dnajc8 (DnaJ homolog subfamily C member 8) in Danio rerio [Q1ED27]

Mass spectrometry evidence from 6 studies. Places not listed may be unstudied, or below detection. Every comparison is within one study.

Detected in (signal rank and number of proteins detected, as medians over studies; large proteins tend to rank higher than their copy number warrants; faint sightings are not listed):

PAC2 cells  #1200 of 6400 (1 study)
larval trunk  #1600 of 5700 (1 study)
endothelial cells  #1000 of 2000 (1 study)
liver  #2000 of 5200 (1 study)
embryo  #2200 of 3800 (1 study)
atrium  #2900 of 5300 (1 study)
ventricle  #3000 of 5000 (1 study)

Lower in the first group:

day 28 (late stationary phase) vs day 4 (early exponential phase) — zebrafish PAC2 embryonic cell line cultured cells — 3.8× (n=3)
day 18 (early stationary phase) vs day 7 (mid-exponential phase) — zebrafish PAC2 embryonic cell line cultured cells — 3.2× (n=3)